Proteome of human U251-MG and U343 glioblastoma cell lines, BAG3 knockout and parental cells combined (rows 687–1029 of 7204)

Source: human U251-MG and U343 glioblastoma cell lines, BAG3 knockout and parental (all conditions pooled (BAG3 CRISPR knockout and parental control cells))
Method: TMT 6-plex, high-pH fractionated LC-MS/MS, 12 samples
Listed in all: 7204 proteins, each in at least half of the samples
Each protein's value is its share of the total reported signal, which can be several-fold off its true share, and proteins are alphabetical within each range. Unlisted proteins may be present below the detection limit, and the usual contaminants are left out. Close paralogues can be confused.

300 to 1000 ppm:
ABCD3, ATP-binding cassette sub-family D member 3 [P28288]
ACAD9, Complex I assembly factor ACAD9, mitochondrial [Q9H845]
ACO1, Cytoplasmic aconitate hydratase [P21399]
AGPS, Alkyldihydroxyacetonephosphate synthase, peroxisomal [O00116]
AHSA1, Activator of 90 kDa heat shock protein ATPase homolog 1 [O95433]
ANKFY1, Rabankyrin-5 [Q9P2R3]
ANLN, Anillin [Q9NQW6]
ANP32A, Acidic leucine-rich nuclear phosphoprotein 32 family member A [P39687]
AP2B1, AP-2 complex subunit beta [P63010]
API5, Apoptosis inhibitor 5 [Q9BZZ5]
ARHGDIA, Rho GDP-dissociation inhibitor 1 [P52565]
ATL3, Atlastin-3 [Q6DD88]
ATP5PB, ATP synthase peripheral stalk subunit b, mitochondrial [P24539]
ATXN2L, Ataxin-2-like protein [Q8WWM7]
BIRC6, Dual E2 ubiquitin-conjugating enzyme/E3 ubiquitin-protein ligase BIRC6 [Q9NR09]
BLMH, Bleomycin hydrolase [Q13867]
BLVRA, Biliverdin reductase A [P53004]
BRIX1, Ribosome biogenesis protein BRX1 homolog [Q8TDN6]
BUB3, Mitotic checkpoint protein BUB3 [O43684]
CAPNS1, Calpain small subunit 1 [P04632]
CCDC47, PAT complex subunit CCDC47 [Q96A33]
CDC42, Cell division control protein 42 homolog [P60953]
CDC5L, Cell division cycle 5-like protein [Q99459]
CDK1, Cyclin-dependent kinase 1 [P06493]
CHORDC1, Cysteine and histidine-rich domain-containing protein 1 [Q9UHD1]
CLIC4, Chloride intracellular channel protein 4 [Q9Y696]
CNDP2, Cytosolic non-specific dipeptidase [Q96KP4]
COMT, Catechol O-methyltransferase [P21964]
COX4I1, Cytochrome c oxidase subunit 4 isoform 1, mitochondrial [P13073]
CPD, Carboxypeptidase D [O75976]
CPT1A, Carnitine O-palmitoyltransferase 1, liver isoform [P50416]
CPT2, Carnitine O-palmitoyltransferase 2, mitochondrial [P23786]
CUL3, Cullin-3 [Q13618]
CYB5R3, NADH-cytochrome b5 reductase 3 [P00387]
DECR1, 2,4-dienoyl-CoA reductase [(3E)-enoyl-CoA-producing], mitochondrial [Q16698]
DHX29, ATP-dependent RNA helicase DHX29 [Q7Z478]
DIP2B, Disco-interacting protein 2 homolog B [Q9P265]
DLAT, Dihydrolipoyllysine-residue acetyltransferase component of pyruvate dehydrogenase complex, mitochondrial [P10515]
DLST, Dihydrolipoyllysine-residue succinyltransferase component of 2-oxoglutarate dehydrogenase complex, mitochondrial [P36957]
DNAJB1, DnaJ homolog subfamily B member 1 [P25685]
DTYMK, Thymidylate kinase [P23919]
EIF2S2, Eukaryotic translation initiation factor 2 subunit 2 [P20042]
EIF3D, Eukaryotic translation initiation factor 3 subunit D [O15371]
EIF3E, Eukaryotic translation initiation factor 3 subunit E [P60228]
ELOB, Elongin-B [Q15370]
FBL, rRNA 2'-O-methyltransferase fibrillarin [P22087]
FKBP3, Peptidyl-prolyl cis-trans isomerase FKBP3 [Q00688]
FUS, RNA-binding protein FUS [P35637]
GRPEL1, GrpE protein homolog 1, mitochondrial [Q9HAV7]
GTF2F2, General transcription factor IIF subunit 2 [P13984]
GTF3C1, General transcription factor 3C polypeptide 1 [Q12789]
GTPBP4, GTP-binding protein 4 [Q9BZE4]
HECTD1, E3 ubiquitin-protein ligase HECTD1 [Q9ULT8]
HINT1, Adenosine 5'-monophosphoramidase HINT1 [P49773]
HNRNPA0, Heterogeneous nuclear ribonucleoprotein A0 [Q13151]
HNRNPDL, Heterogeneous nuclear ribonucleoprotein D-like [O14979]
HSDL2, Hydroxysteroid dehydrogenase-like protein 2 [Q6YN16]
IGF2R, Cation-independent mannose-6-phosphate receptor [P11717]
IPO9, Importin-9 [Q96P70]
LGALS3, Galectin-3 [P17931]
LIG1, DNA ligase 1 [P18858]
LRRC47, Leucine-rich repeat-containing protein 47 [Q8N1G4]
LUC7L3, Luc7-like protein 3 [O95232]
MACROH2A1, Core histone macro-H2A.1 [O75367]
MAGED2, Melanoma-associated antigen D2 [Q9UNF1]
MAPRE1, Microtubule-associated protein RP/EB family member 1 [Q15691]
MLEC, Malectin [Q14165]
MTHFD1L, Monofunctional C1-tetrahydrofolate synthase, mitochondrial [Q6UB35]
MYEF2, Myelin expression factor 2 [Q9P2K5]
MYH14, Myosin-14 [Q7Z406]
MYO18A, Unconventional myosin-XVIIIa [Q92614]
MYO5A, Unconventional myosin-Va [Q9Y4I1]
NANS, N-acetylneuraminate-9-phosphate synthase [Q9NR45]
NAP1L1, Nucleosome assembly protein 1-like 1 [P55209]
NAT10, RNA cytidine acetyltransferase [Q9H0A0]
NCAPG, Condensin complex subunit 3 [Q9BPX3]
NOP58, Nucleolar protein 58 [Q9Y2X3]
NUCB1, Nucleobindin-1 [Q02818]
NUDCD3, NudC domain-containing protein 3 [Q8IVD9]
NUP107, Nuclear pore complex protein Nup107 [P57740]
NUP155, Nuclear pore complex protein Nup155 [O75694]
NUP214, Nuclear pore complex protein Nup214 [P35658]
OAT, Ornithine aminotransferase, mitochondrial [P04181]
PABPC4, Polyadenylate-binding protein 4 [Q13310]
PALS2, Protein PALS2 [Q9NZW5]
PCM1, Pericentriolar material 1 protein [Q15154]
PCMT1, Protein-L-isoaspartate(D-aspartate) O-methyltransferase [P22061]
PDHA1, Pyruvate dehydrogenase E1 component subunit alpha, somatic form, mitochondrial [P08559]
PDPR, Pyruvate dehydrogenase phosphatase regulatory subunit, mitochondrial [Q8NCN5]
PEBP1, Phosphatidylethanolamine-binding protein 1 [P30086]
PFDN2, Prefoldin subunit 2 [Q9UHV9]
PGAM1, Phosphoglycerate mutase 1 [P18669]
PITPNA, Phosphatidylinositol transfer protein alpha isoform [Q00169]
PLOD1, Procollagen-lysine,2-oxoglutarate 5-dioxygenase 1 [Q02809]
PNN, Pinin [Q9H307]
PNP, Purine nucleoside phosphorylase [P00491]
PNPT1, Polyribonucleotide nucleotidyltransferase 1, mitochondrial [Q8TCS8]
PPAT, Amidophosphoribosyltransferase [Q06203]
PRDX3, Thioredoxin-dependent peroxide reductase, mitochondrial [P30048]
PRKAR1A, cAMP-dependent protein kinase type I-alpha regulatory subunit [P10644]
PSMB5, Proteasome subunit beta type-5 [P28074]
PSMD14, 26S proteasome non-ATPase regulatory subunit 14 [O00487]
PTGES3, Prostaglandin E synthase 3 [Q15185]
PUM3, Pumilio homolog 3 [Q15397]
RAB14, Ras-related protein Rab-14 [P61106]
RANBP1, Ran-specific GTPase-activating protein [P43487]
RCN1, Reticulocalbin-1 [Q15293]
RFC4, Replication factor C subunit 4 [P35249]
RNH1, Ribonuclease inhibitor [P13489]
RPAP3, RNA polymerase II-associated protein 3 [Q9H6T3]
RPL14, Large ribosomal subunit protein eL14 [P50914]
RPL19, Large ribosomal subunit protein eL19 [P84098]
RPS23, Small ribosomal subunit protein uS12 [P62266]
RPS4X, Small ribosomal subunit protein eS4, X isoform [P62701]
RPS5, Small ribosomal subunit protein uS7 [P46782]
RTF1, RNA polymerase-associated protein RTF1 homolog [Q92541]
RTN4, Reticulon-4 [Q9NQC3]
S100A4, Protein S100-A4 [P26447]
SARNP, SAP domain-containing ribonucleoprotein [P82979]
SCRN1, Secernin-1 [Q12765]
SEC13, Protein SEC13 homolog [P55735]
SKIC2, Superkiller complex protein 2 [Q15477]
SLTM, SAFB-like transcription modulator [Q9NWH9]
SMARCC2, SWI/SNF complex subunit SMARCC2 [Q8TAQ2]
SNX5, Sorting nexin-5 [Q9Y5X3]
SQOR, Sulfide:quinone oxidoreductase, mitochondrial [Q9Y6N5]
SRPRA, Signal recognition particle receptor subunit alpha [P08240]
SRSF1, Serine/arginine-rich splicing factor 1 [Q07955]
STAT1, Signal transducer and activator of transcription 1-alpha/beta [P42224]
STT3A, Dolichyl-diphosphooligosaccharide--protein glycosyltransferase subunit STT3A [P46977]
SYMPK, Symplekin [Q92797]
SYNM, Synemin [O15061]
TCERG1, Transcription elongation regulator 1 [O14776]
TLN2, Talin-2 [Q9Y4G6]
TRIM25, E3 ubiquitin/ISG15 ligase TRIM25 [Q14258]
TTLL12, Tubulin--tyrosine ligase-like protein 12 [Q14166]
UBAP2L, Ubiquitin-associated protein 2-like [Q14157]
UBR5, E3 ubiquitin-protein ligase UBR5 [O95071]
UMPS, Uridine 5'-monophosphate synthase [P11172]
UQCRB, Cytochrome b-c1 complex subunit 7 [P14927]
UQCRC1, Cytochrome b-c1 complex subunit 1, mitochondrial [P31930]
USP47, Ubiquitin carboxyl-terminal hydrolase 47 [Q96K76]
VDAC3, Non-selective voltage-gated ion channel VDAC3 [Q9Y277]
WARS1, Tryptophan--tRNA ligase, cytoplasmic [P23381]
XPNPEP1, Xaa-Pro aminopeptidase 1 [Q9NQW7]
ZC3H15, Zinc finger CCCH domain-containing protein 15 [Q8WU90]
ZMPSTE24, CAAX prenyl protease 1 homolog [O75844]

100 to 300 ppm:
ACADM, Medium-chain specific acyl-CoA dehydrogenase, mitochondrial [P11310]
ACSL3, Fatty acid CoA ligase Acsl3 [O95573]
ACTR2, Actin-related protein 2 [P61160]
AGL, Glycogen debranching enzyme [P35573]
AIMP1, Aminoacyl tRNA synthase complex-interacting multifunctional protein 1 [Q12904]
AIMP2, Aminoacyl tRNA synthase complex-interacting multifunctional protein 2 [Q13155]
AMPD2, AMP deaminase 2 [Q01433]
ANK1, Ankyrin-1 [P16157]
AP1B1, AP-1 complex subunit beta-1 [Q10567]
AP2M1, AP-2 complex subunit mu [Q96CW1]
AP3B1, AP-3 complex subunit beta-1 [O00203]
ARFGEF1, Brefeldin A-inhibited guanine nucleotide-exchange protein 1 [Q9Y6D6]
ARHGEF1, Rho guanine nucleotide exchange factor 1 [Q92888]
ARHGEF2, Rho guanine nucleotide exchange factor 2 [Q92974]
ARPC1A, Actin-related protein 2/3 complex subunit 1A [Q92747]
ATAD2, ATPase family AAA domain-containing protein 2 [Q6PL18]
ATP13A1, Endoplasmic reticulum transmembrane helix translocase [Q9HD20]
ATP1B3, Sodium/potassium-transporting ATPase subunit beta-3 [P54709]
ATP2B4, Plasma membrane calcium-transporting ATPase 4 [P23634]
ATP5IF1, ATPase inhibitor, mitochondrial [Q9UII2]
CAPZB, F-actin-capping protein subunit beta [P47756]
CBX5, Chromobox protein homolog 5 [P45973]
CCAR1, Cell division cycle and apoptosis regulator protein 1 [Q8IX12]
CCDC124, Coiled-coil domain-containing protein 124 [Q96CT7]
CD2AP, CD2-associated protein [Q9Y5K6]
CDC37, Hsp90 co-chaperone Cdc37 [Q16543]
CEBPZ, CCAAT/enhancer-binding protein zeta [Q03701]
CFL2, Cofilin-2 [Q9Y281]
CHCHD3, MICOS complex subunit MIC19 [Q9NX63]
CIAPIN1, Anamorsin [Q6FI81]
COL11A1, Collagen alpha-1(XI) chain [P12107]
COLGALT1, Procollagen galactosyltransferase 1 [Q8NBJ5]
COPS4, COP9 signalosome complex subunit 4 [Q9BT78]
COPS5, COP9 signalosome complex subunit 5 [Q92905]
CORO1B, Coronin-1B [Q9BR76]
CPNE1, Copine-1 [Q99829]
CPNE3, Copine-3 [O75131]
CRAT, Carnitine O-acetyltransferase [P43155]
CSTF3, Cleavage stimulation factor subunit 3 [Q12996]
DBN1, Drebrin [Q16643]
DDAH1, N(G),N(G)-dimethylarginine dimethylaminohydrolase 1 [O94760]
DDX27, Probable ATP-dependent RNA helicase DDX27 [Q96GQ7]
DDX39B, Spliceosome RNA helicase DDX39B [Q13838]
DHX36, ATP-dependent DNA/RNA helicase DHX36 [Q9H2U1]
DKC1, H/ACA ribonucleoprotein complex subunit DKC1 [O60832]
DNAAF5, Dynein axonemal assembly factor 5 [Q86Y56]
ECH1, Delta(3,5)-Delta(2,4)-dienoyl-CoA isomerase, mitochondrial [Q13011]
EDC4, Enhancer of mRNA-decapping protein 4 [Q6P2E9]
EHD2, EH domain-containing protein 2 [Q9NZN4]
EIF2B3, Translation initiation factor eIF2B subunit gamma [Q9NR50]
EIF3F, Eukaryotic translation initiation factor 3 subunit F [O00303]
EIF3M, Eukaryotic translation initiation factor 3 subunit M [Q7L2H7]
EIF4A3, Eukaryotic initiation factor 4A-III [P38919]
EIF4H, Eukaryotic translation initiation factor 4H [Q15056]
ELAVL1, ELAV-like protein 1 [Q15717]
ERP29, Endoplasmic reticulum resident protein 29 [P30040]
FAF2, FAS-associated factor 2 [Q96CS3]
FAM120A, Constitutive coactivator of PPAR-gamma-like protein 1 [Q9NZB2]
FKBP9, Peptidyl-prolyl cis-trans isomerase FKBP9 [O95302]
FUBP3, Far upstream element-binding protein 3 [Q96I24]
GALNT2, Polypeptide N-acetylgalactosaminyltransferase 2 [Q10471]
GAPVD1, GTPase-activating protein and VPS9 domain-containing protein 1 [Q14C86]
GBP1, Guanylate-binding protein 1 [P32455]
GIGYF2, GRB10-interacting GYF protein 2 [Q6Y7W6]
GLO1, Lactoylglutathione lyase [Q04760]
GLRX3, Glutaredoxin-3 [O76003]
GMDS, GDP-mannose 4,6 dehydratase [O60547]
GNL3, Guanine nucleotide-binding protein-like 3 [Q9BVP2]
GRHPR, Glyoxylate reductase/hydroxypyruvate reductase [Q9UBQ7]
GRSF1, G-rich sequence factor 1 [Q12849]
HEXB, Beta-hexosaminidase subunit beta [P07686]
HGS, Hepatocyte growth factor-regulated tyrosine kinase substrate [O14964]
HIBCH, 3-hydroxyisobutyryl-CoA hydrolase, mitochondrial [Q6NVY1]
HLTF, Helicase-like transcription factor [Q14527]
HSD17B10, 3-hydroxyacyl-CoA dehydrogenase type-2 [Q99714]
IK, Protein Red [Q13123]
IKBIP, Inhibitor of nuclear factor kappa-B kinase-interacting protein [Q70UQ0]
ILK, Scaffold protein ILK [Q13418]
ITGAV, Integrin alpha-V [P06756]
KHDRBS1, KH domain-containing, RNA-binding, signal transduction-associated protein 1 [Q07666]
KIAA1217, Sickle tail protein homolog [Q5T5P2]
KIF11, Kinesin-like protein KIF11 [P52732]
KIF15, Kinesin-like protein KIF15 [Q9NS87]
KIF2A, Kinesin-like protein KIF2A [O00139]
KPNA2, Importin subunit alpha-1 [P52292]
LAMC1, Laminin subunit gamma-1 [P11047]
LMAN1, Protein ERGIC-53 [P49257]
LRP1, Prolow-density lipoprotein receptor-related protein 1 [Q07954]
LRPAP1, Alpha-2-macroglobulin receptor-associated protein [P30533]
LSS, Lanosterol synthase [P48449]
LUZP1, Leucine zipper protein 1 [Q86V48]
MANF, Mesencephalic astrocyte-derived neurotrophic factor [P55145]
MCCC2, Methylcrotonoyl-CoA carboxylase beta chain, mitochondrial [Q9HCC0]
MDN1, Midasin [Q9NU22]
METAP2, Methionine aminopeptidase 2 [P50579]
MGST1, Microsomal glutathione S-transferase 1 [P10620]
MICALL1, MICAL-like protein 1 [Q8N3F8]
MMUT, Methylmalonyl-CoA mutase, mitochondrial [P22033]
MRE11, Double-strand break repair protein MRE11 [P49959]
MRPS22, Small ribosomal subunit protein mS22 [P82650]
MRPS5, Small ribosomal subunit protein uS5m [P82675]
MTHFD2, Bifunctional methylenetetrahydrofolate dehydrogenase/cyclohydrolase, mitochondrial [P13995]
MYO6, Unconventional myosin-VI [Q9UM54]
NAA25, N-alpha-acetyltransferase 25, NatB auxiliary subunit [Q14CX7]
NAPA, Alpha-soluble NSF attachment protein [P54920]
NAPG, Gamma-soluble NSF attachment protein [Q99747]
NARS1, Asparagine--tRNA ligase, cytoplasmic [O43776]
NCAM1, Neural cell adhesion molecule 1 [P13591]
NCEH1, Neutral cholesterol ester hydrolase 1 [Q6PIU2]
NPLOC4, Nuclear protein localization protein 4 homolog [Q8TAT6]
NRDC, Nardilysin [O43847]
NUP133, Nuclear pore complex protein Nup133 [Q8WUM0]
NUP210, Nuclear pore membrane glycoprotein 210 [Q8TEM1]
NUTF2, Nuclear transport factor 2 [P61970]
OGA, Protein O-GlcNAcase [O60502]
OGT, UDP-N-acetylglucosamine--peptide N-acetylglucosaminyltransferase 110 kDa subunit [O15294]
PDAP1, 28 kDa heat- and acid-stable phosphoprotein [Q13442]
PDCD5, Programmed cell death protein 5 [O14737]
PDHB, Pyruvate dehydrogenase E1 component subunit beta, mitochondrial [P11177]
PDXDC1, Pyridoxal-dependent decarboxylase domain-containing protein 1 [Q6P996]
PGM3, Phosphoacetylglucosamine mutase [O95394]
PGM5, Phosphoglucomutase-like protein 5 [Q15124]
PLAA, Phospholipase A-2-activating protein [Q9Y263]
PLOD2, Procollagen-lysine,2-oxoglutarate 5-dioxygenase 2 [O00469]
PLXNB2, Plexin-B2 [O15031]
PMPCA, Mitochondrial-processing peptidase subunit alpha [Q10713]
POLR1A, DNA-directed RNA polymerase I subunit RPA1 [O95602]
PPA2, Inorganic pyrophosphatase 2, mitochondrial [Q9H2U2]
PPFIBP1, Liprin-beta-1 [Q86W92]
PPIH, Peptidyl-prolyl cis-trans isomerase H [O43447]
PPP1R12A, Protein phosphatase 1 regulatory subunit 12A [O14974]
PRDX5, Peroxiredoxin-5, mitochondrial [P30044]
PRKCA, Protein kinase C alpha type [P17252]
PRP4K, Serine/threonine-protein kinase PRP4 homolog [Q13523]
PRPF40A, Pre-mRNA-processing factor 40 homolog A [O75400]
PSMA3, Proteasome subunit alpha type-3 [P25788]
PSMB2, Proteasome subunit beta type-2 [P49721]
RAB35, Ras-related protein Rab-35 [Q15286]
RAB3GAP1, Rab3 GTPase-activating protein catalytic subunit [Q15042]
RB1, Retinoblastoma-associated protein [P06400]
RFC5, Replication factor C subunit 5 [P40937]
RHEB, GTP-binding protein Rheb [Q15382]
RNF20, E3 ubiquitin-protein ligase BRE1A [Q5VTR2]
RNF213, E3 ubiquitin-protein ligase RNF213 [Q63HN8]
RPL12, Large ribosomal subunit protein uL11 [P30050]
RPL13, Large ribosomal subunit protein eL13 [P26373]
RPL18A, Large ribosomal subunit protein eL20 [Q02543]
RPL27, Large ribosomal subunit protein eL27 [P61353]
RPL30, Large ribosomal subunit protein eL30 [P62888]
RPL35, Large ribosomal subunit protein uL29 [P42766]
RPL36, Large ribosomal subunit protein eL36 [Q9Y3U8]
RPS15, Small ribosomal subunit protein uS19 [P62841]
RPS15A, Small ribosomal subunit protein uS8 [P62244]
RPS24, Small ribosomal subunit protein eS24 [P62847]
RPS25, Small ribosomal subunit protein eS25 [P62851]
RPS29, Small ribosomal subunit protein uS14 [P62273]
RRP12, RRP12-like protein [Q5JTH9]
SACM1L, Phosphatidylinositol-3-phosphatase SAC1 [Q9NTJ5]
SAFB2, Scaffold attachment factor B2 [Q14151]
SEC16A, Protein transport protein Sec16A [O15027]
SH3PXD2B, SH3 and PX domain-containing protein 2B [A1X283]
SKP1, S-phase kinase-associated protein 1 [P63208]
SLC25A13, Electrogenic aspartate/glutamate antiporter SLC25A13, mitochondrial [Q9UJS0]
SMARCA4, SWI/SNF-related matrix-associated actin-dependent regulator of chromatin subfamily A member 4 [P51532]
SMU1, WD40 repeat-containing protein SMU1 [Q2TAY7]
SNX6, Sorting nexin-6 [Q9UNH7]
SPAG9, C-Jun-amino-terminal kinase-interacting protein 4 [O60271]
SPART, Spartin [Q8N0X7]
SRRM2, Serine/arginine repetitive matrix protein 2 [Q9UQ35]
SRSF9, Serine/arginine-rich splicing factor 9 [Q13242]
STAG2, Cohesin subunit SA-2 [Q8N3U4]
SWAP70, Switch-associated protein 70 [Q9UH65]
SYAP1, Synapse-associated protein 1 [Q96A49]
TBCB, Tubulin-folding cofactor B [Q99426]
TBRG4, FAST kinase domain-containing protein 4 [Q969Z0]
TFG, Protein TFG [Q92734]
THUMPD1, THUMP domain-containing protein 1 [Q9NXG2]
TJP1, Tight junction protein 1 [Q07157]
TMED10, Transmembrane emp24 domain-containing protein 10 [P49755]
TMED2, Transmembrane emp24 domain-containing protein 2 [Q15363]
TNPO3, Transportin-3 [Q9Y5L0]
TPX2, Targeting protein for Xklp2 [Q9ULW0]
TRIP12, E3 ubiquitin-protein ligase TRIP12 [Q14669]
TWF2, Twinfilin-2 [Q6IBS0]
U2SURP, U2 snRNP-associated SURP motif-containing protein [O15042]
UBE2I, SUMO-conjugating enzyme UBC9 [P63279]
UBE2M, NEDD8-conjugating enzyme Ubc12 [P61081]
UBE2O, (E3-independent) E2 ubiquitin-conjugating enzyme [Q9C0C9]
USP10, Ubiquitin carboxyl-terminal hydrolase 10 [Q14694]
USP15, Ubiquitin carboxyl-terminal hydrolase 15 [Q9Y4E8]
USP9X, Ubiquitin carboxyl-terminal hydrolase 9X [Q93008]
UTP14A, U3 small nucleolar RNA-associated protein 14 homolog A [Q9BVJ6]
VASP, Vasodilator-stimulated phosphoprotein [P50552]
VWA8, von Willebrand factor A domain-containing protein 8 [A3KMH1]
WDR44, WD repeat-containing protein 44 [Q5JSH3]
ZC3HAV1, Zinc finger CCCH-type antiviral protein 1 [Q7Z2W4]